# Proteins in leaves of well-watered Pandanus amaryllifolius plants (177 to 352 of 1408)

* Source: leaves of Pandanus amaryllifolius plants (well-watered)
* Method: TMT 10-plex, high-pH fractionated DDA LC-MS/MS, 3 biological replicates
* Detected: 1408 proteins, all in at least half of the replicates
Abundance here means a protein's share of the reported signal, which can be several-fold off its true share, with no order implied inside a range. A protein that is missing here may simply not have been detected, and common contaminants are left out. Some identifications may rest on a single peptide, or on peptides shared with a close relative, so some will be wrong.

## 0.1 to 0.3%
Gene or accession,Description,Organism
AC58,Actin-58,Solanum tuberosum
At3g47520,"Malate dehydrogenase, chloroplastic",Arabidopsis thaliana
At5g08530,"NADH dehydrogenase [ubiquinone] flavoprotein 1, mitochondrial",Arabidopsis thaliana
CDC48A,Cell division control protein 48 homolog A,Arabidopsis thaliana
CPN60B2,"Chaperonin 60 subunit beta 2, chloroplastic",Arabidopsis thaliana
FBA2,"Fructose-bisphosphate aldolase 2, chloroplastic",Arabidopsis thaliana
GLU2,"Ferredoxin-dependent glutamate synthase 2, chloroplastic",Arabidopsis thaliana
GLYK,"D-glycerate 3-kinase, chloroplastic",Arabidopsis thaliana
ISPG,"4-hydroxy-3-methylbut-2-en-1-yl diphosphate synthase (ferredoxin), chloroplastic",Arabidopsis thaliana
MPT3,"Mitochondrial phosphate carrier protein 3, mitochondrial",Arabidopsis thaliana
Os02g0794700,"Leucine aminopeptidase 2, chloroplastic",Oryza sativa
P19446,"Malate dehydrogenase, glyoxysomal",Citrullus lanatus
P24099,Glutamine synthetase cytosolic isozyme 1,Glycine max
P31022,Ras-related protein Rab7,Pisum sativum
P34105,NADP-dependent malic enzyme,Populus trichocarpa
PAA1,Proteasome subunit alpha type-6,Oryza sativa
PGDH1,"D-3-phosphoglycerate dehydrogenase 1, chloroplastic",Arabidopsis thaliana
PREP1,"Presequence protease 1, chloroplastic/mitochondrial",Arabidopsis thaliana
PRXIIE-1,"Peroxiredoxin-2E-1, chloroplastic",Oryza sativa
psbB,Photosystem II CP47 reaction center protein,Spinacia oleracea
PSBP2,"Oxygen-evolving enhancer protein 2-2, chloroplastic",Nicotiana tabacum
Q42806,"Pyruvate kinase, cytosolic isozyme",Glycine max
Q71U98,Histone H3.3,Oryza coarctata
RABE1C,Ras-related protein RABE1c,Arabidopsis thaliana
RCAB,"Ribulose bisphosphate carboxylase/oxygenase activase B, chloroplastic",Hordeum vulgare
RPL10,Large ribosomal subunit protein uL16,Vitis riparia
RPL8A,Large ribosomal subunit protein uL2z,Arabidopsis thaliana
RPS1,Small ribosomal subunit protein bS1c,Spinacia oleracea
RPS13,Small ribosomal subunit protein uS15,Glycine max
RPS8,Small ribosomal subunit protein eS8,Zea mays
RPS9C,Small ribosomal subunit protein uS4y,Arabidopsis thaliana
RPT4A,26S proteasome regulatory subunit 10B homolog A,Arabidopsis thaliana
SQD1,"UDP-sulfoquinovose synthase, chloroplastic",Spinacia oleracea
SUS2,Sucrose synthase 2,Pisum sativum
TEF1,Elongation factor 1-alpha,Triticum aestivum
THI1-2,"Thiamine thiazole synthase 2, chloroplastic",Vitis vinifera
TKL-1,"Transketolase-1, chloroplastic",Arabidopsis thaliana
TPIP1,"Triosephosphate isomerase, cytosolic",Petunia hybrida
TPR2,Protein TOPLESS-RELATED PROTEIN 2,Oryza sativa
UAM3,UDP-arabinopyranose mutase 3,Oryza sativa
UBC5B,Ubiquitin-conjugating enzyme E2 5B,Oryza sativa

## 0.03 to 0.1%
Gene or accession,Name,Organism
3PCR,"Protochlorophyllide reductase, chloroplastic",Pisum sativum
ABCG7,ABC transporter G family member 7,Arabidopsis thaliana
ACLA-3,ATP-citrate synthase alpha chain protein 3,Oryza sativa
ACLB-1,ATP-citrate synthase beta chain protein 1,Oryza sativa
ADK2,Adenosine kinase 2,Arabidopsis thaliana
AGPL1,"Glucose-1-phosphate adenylyltransferase large subunit 1, chloroplastic/amyloplastic",Oryza sativa
AGPS1,"Glucose-1-phosphate adenylyltransferase large subunit, chloroplastic/amyloplastic",Beta vulgaris
ALY2,THO complex subunit 4B,Arabidopsis thaliana
APS1,"Glucose-1-phosphate adenylyltransferase small subunit, chloroplastic",Arabidopsis thaliana
At1g08880,Probable histone H2AXa,Arabidopsis thaliana
At2g37660,"Uncharacterized protein At2g37660, chloroplastic",Arabidopsis thaliana
At3g63540,"Thylakoid lumenal 19 kDa protein, chloroplastic",Arabidopsis thaliana
At4g22670,FAM10 family protein At4g22670,Arabidopsis thaliana
At5g28840,"GDP-mannose 3,5-epimerase",Arabidopsis thaliana
atpA,"ATP synthase subunit alpha, chloroplastic",Acorus calamus
atpB,"ATP synthase subunit beta, chloroplastic",Amborella trichopoda
ATPC,"ATP synthase gamma chain, chloroplastic",Spinacia oleracea
BGLU1,Beta-glucosidase 1,Oryza sativa
BIPE3,Luminal-binding protein 3,Zea mays
BMY1,Beta-amylase,Vigna unguiculata
CAB-151,"Chlorophyll a-b binding protein 151, chloroplastic",Gossypium hirsutum
CAB7,"Chlorophyll a-b binding protein 7, chloroplastic",Nicotiana tabacum
CARB,"Carbamoyl phosphate synthase arginine-specific large chain, chloroplastic",Oryza sativa
CATA,Catalase isozyme A,Oryza sativa
CCT8,T-complex protein 1 subunit theta,Arabidopsis thaliana
CHC1,Clathrin heavy chain 1,Arabidopsis thaliana
CHLI,"Magnesium-chelatase subunit ChlI, chloroplastic",Nicotiana tabacum
CHLP,"Geranylgeranyl diphosphate reductase, chloroplastic",Arabidopsis thaliana
CHSP70,"Stromal 70 kDa heat shock-related protein, chloroplastic",Spinacia oleracea
CLPC1,"Chaperone protein ClpC1, chloroplastic",Oryza sativa
CNX1,Calnexin homolog 1,Arabidopsis thaliana
CPK29,Calcium-dependent protein kinase 29,Arabidopsis thaliana
CPX,"Oxygen-dependent coproporphyrinogen-III oxidase, chloroplastic",Nicotiana tabacum
CRD1,"Magnesium-protoporphyrin IX monomethyl ester [oxidative] cyclase, chloroplastic",Gossypium hirsutum
CYP19-1,Peptidyl-prolyl cis-trans isomerase CYP19-1,Arabidopsis thaliana
DJA8,"Chaperone protein dnaJ A8, chloroplastic",Oryza sativa
DNAJ1,DnaJ protein homolog,Cucumis sativus
FBP,"Fructose-1,6-bisphosphatase, chloroplastic",Brassica napus
FDH1,"Formate dehydrogenase, mitochondrial",Solanum tuberosum
FTSH,"ATP-dependent zinc metalloprotease FTSH, chloroplastic",Medicago sativa
FTSZ2-1,"Cell division protein FtsZ homolog 2-1, chloroplastic",Arabidopsis thaliana
GAPC,"Glyceraldehyde-3-phosphate dehydrogenase, cytosolic",Pinus sylvestris
GDCSP,"Glycine dehydrogenase (decarboxylating), mitochondrial",Solanum tuberosum
GER5,Germin-like protein 8-14,Oryza sativa
GGAT1,Glutamate--glyoxylate aminotransferase 1,Arabidopsis thaliana
GLN1,Glutamine synthetase cytosolic isozyme,Lotus japonicus
GLN2,"Glutamine synthetase, chloroplastic",Oryza sativa
GLSF,"Ferredoxin-dependent glutamate synthase, chloroplastic",Zea mays
GRF5,14-3-3-like protein GF14 upsilon,Arabidopsis thaliana
HIR1,Hypersensitive-induced reaction 1 protein,Capsicum annuum
HPR-A,Glycerate dehydrogenase,Cucumis sativus
HSP70-15,Heat shock 70 kDa protein 15,Arabidopsis thaliana
HSP90-5,"Heat shock protein 90-5, chloroplastic",Arabidopsis thaliana
LECRK56,Putative L-type lectin-domain containing receptor kinase V.6,Arabidopsis thaliana
LFNR1,"Ferredoxin--NADP reductase, leaf isozyme 1, chloroplastic",Arabidopsis thaliana
LHCB5,"Chlorophyll a-b binding protein CP26, chloroplastic",Arabidopsis thaliana
LOS1,Elongation factor 2,Arabidopsis thaliana
METE,5-methyltetrahydropteroyltriglutamate--homocysteine methyltransferase,Mesembryanthemum crystallinum
NAD7,NADH dehydrogenase [ubiquinone] iron-sulfur protein 2,Arabidopsis thaliana
NAD9,NADH dehydrogenase [ubiquinone] iron-sulfur protein 3,Oryza sativa
ndhH,"NAD(P)H-quinone oxidoreductase subunit H, chloroplastic",Morus indica
NDPK2,"Nucleoside diphosphate kinase 2, chloroplastic",Pisum sativum
O49818,Lactoylglutathione lyase,Cicer arietinum
O81154,Cysteine synthase,Solanum tuberosum
Os02g0194200,Zinc finger CCCH domain-containing protein 14,Oryza sativa
Os02g0621700,"Succinate--CoA ligase [ADP-forming] subunit beta, mitochondrial",Oryza sativa
Os11g0148500,"Pyruvate kinase 1, cytosolic",Oryza sativa
OsI_028288,Probable histone H2A.3,Oryza sativa
P12783,"Phosphoglycerate kinase, cytosolic",Triticum aestivum
P14766,"Fructose-1,6-bisphosphatase, cytosolic",Spinacia oleracea
P21820,"Triosephosphate isomerase, cytosolic",Coptis japonica
P24006,"Chlorophyll a-b binding protein 1A, chloroplastic",Pyrus pyrifolia
P28996,Elongation factor 2,Parachlorella kessleri
P29409,"Phosphoglycerate kinase, chloroplastic",Spinacia oleracea
P29696,"3-isopropylmalate dehydrogenase, chloroplastic",Solanum tuberosum
P35100,"Chaperone protein ClpC, chloroplastic",Pisum sativum
P48384,"Thioredoxin M-type, chloroplastic",Pisum sativum
P52904,"Pyruvate dehydrogenase E1 component subunit beta, mitochondrial",Pisum sativum
P81664,Phosphoribulokinase,Pinus pinaster
PAD1,Proteasome subunit alpha type-7,Solanum lycopersicum
PAP2,"Probable plastid-lipid-associated protein 2, chloroplastic",Oryza sativa
PCKR1,Peptidyl-prolyl cis-trans isomerase,Catharanthus roseus
PHYPADRAFT_124625,"Chlorophyll a-b binding protein, chloroplastic",Physcomitrium patens
PORB,"Protochlorophyllide reductase B, chloroplastic",Hordeum vulgare
PP2A2,Serine/threonine-protein phosphatase PP2A-2 catalytic subunit,Oryza sativa
PPCA1,Phosphoenolpyruvate carboxylase,Flaveria pringlei
PRKA,"Phosphoribulokinase, chloroplastic",Chlamydomonas reinhardtii
PRP8A,Pre-mRNA-processing-splicing factor 8A,Arabidopsis thaliana
psaD,"Photosystem I reaction center subunit II, chloroplastic",Hordeum vulgare
PSAF,"Photosystem I reaction center subunit III, chloroplastic",Hordeum vulgare
PSAN,"Photosystem I reaction center subunit N, chloroplastic",Arabidopsis thaliana
PSBO,"Oxygen-evolving enhancer protein 1, chloroplastic",Fritillaria agrestis
PSBO1,"Oxygen-evolving enhancer protein 1-1, chloroplastic",Arabidopsis thaliana
PSBS,"Photosystem II 22 kDa protein, chloroplastic",Arabidopsis thaliana
PTI1,Pto-interacting protein 1,Solanum lycopersicum
Q40147,"Glutamate-1-semialdehyde 2,1-aminomutase, chloroplastic",Solanum lycopersicum
Q41005,Serine carboxypeptidase-like,Pisum sativum
Q43772,UTP--glucose-1-phosphate uridylyltransferase,Hordeum vulgare
Q96483,Actin-51,Solanum lycopersicum
Q9AYU1,"Quinone-oxidoreductase QR1, chloroplastic",Triphysaria versicolor
Q9SNX8,NADP-dependent glyceraldehyde-3-phosphate dehydrogenase,Apium graveolens
Q9ZRI8,"Formate dehydrogenase, mitochondrial",Hordeum vulgare
RABA1F,Ras-related protein RABA1f,Arabidopsis thaliana
rbcL,Ribulose bisphosphate carboxylase large chain,Borago officinalis
rbcL,Ribulose bisphosphate carboxylase large chain,Viola sororia
RCAA,"Ribulose bisphosphate carboxylase/oxygenase activase A, chloroplastic",Hordeum vulgare
RCABP89,"Chlorophyll a-b binding protein, chloroplastic",Oryza sativa
RFC5,Replication factor C subunit 5,Arabidopsis thaliana
RPE,"Ribulose-phosphate 3-epimerase, chloroplastic",Oryza sativa
RPE,"Ribulose-phosphate 3-epimerase, chloroplastic",Spinacia oleracea
RPI3,"Probable ribose-5-phosphate isomerase 3, chloroplastic",Arabidopsis thaliana
RPL12,Large ribosomal subunit protein uL11,Prunus armeniaca
RPL17,Large ribosomal subunit protein uL22,Zea mays
RPL18B,Large ribosomal subunit protein eL18y,Arabidopsis thaliana
RPL23,Large ribosomal subunit protein uL14,Nicotiana tabacum
RPL4A,Large ribosomal subunit protein uL4z,Arabidopsis thaliana
RPL7B,Large ribosomal subunit protein uL30y,Arabidopsis thaliana
RPN1A,26S proteasome non-ATPase regulatory subunit 2 homolog A,Arabidopsis thaliana
RPN6,26S proteasome non-ATPase regulatory subunit 11 homolog,Arabidopsis thaliana
RPS23,Small ribosomal subunit protein uS12,Fragaria ananassa
RPS4,Small ribosomal subunit protein eS4,Gossypium hirsutum
RPS5B,Small ribosomal subunit protein uS7y,Arabidopsis thaliana
RPT1,26S proteasome regulatory subunit 7,Spinacia oleracea
SDH1-1,"Succinate dehydrogenase [ubiquinone] flavoprotein subunit 1, mitochondrial",Arabidopsis thaliana
SDH1-2,"Succinate dehydrogenase [ubiquinone] flavoprotein subunit 2, mitochondrial",Arabidopsis thaliana
SHM2,"Serine hydroxymethyltransferase 2, mitochondrial",Arabidopsis thaliana
TBP1,26S proteasome regulatory subunit 6A homolog,Brassica campestris
TBP2,26S proteasome regulatory subunit 4 homolog,Oryza sativa
TEFS1,Elongation factor 1-alpha,Glycine max
TIC110,"Protein TIC110, chloroplastic",Pisum sativum
TPIP1,"Triosephosphate isomerase, chloroplastic",Spinacia oleracea
TUFA,"Elongation factor Tu, mitochondrial",Arabidopsis thaliana
TUFB1,"Elongation factor Tu, chloroplastic",Glycine max
VHA-A,V-type proton ATPase catalytic subunit A,Arabidopsis thaliana
VIT_16s0100g00290,L-idonate 5-dehydrogenase,Vitis vinifera